== Os02g0100700 – Os02g0100700 protein, Oryza sativa ==

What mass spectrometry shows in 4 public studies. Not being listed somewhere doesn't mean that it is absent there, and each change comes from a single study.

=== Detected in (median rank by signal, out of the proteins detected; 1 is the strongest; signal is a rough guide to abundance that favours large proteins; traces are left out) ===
seed	no. 2000 of 6000 (1 study)
shoot	no. 2400 of 4300 (1 study)
shoot (Oryza sativa with Rhizoctonia solani)	no. 2500 of 4300 (1 study)
leaf	no. 4000 of 7700 (2 studies, 3000 to 5000)

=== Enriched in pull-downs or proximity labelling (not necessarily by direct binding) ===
pull-downs from native extracts of 2-week-old rice seedlings; pull-down from GPX1-overexpressing line vs wild type: 10x (n=3)

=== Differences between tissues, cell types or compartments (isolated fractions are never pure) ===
Oryza sativa; seed vs leaf: 1.7x higher (n=3)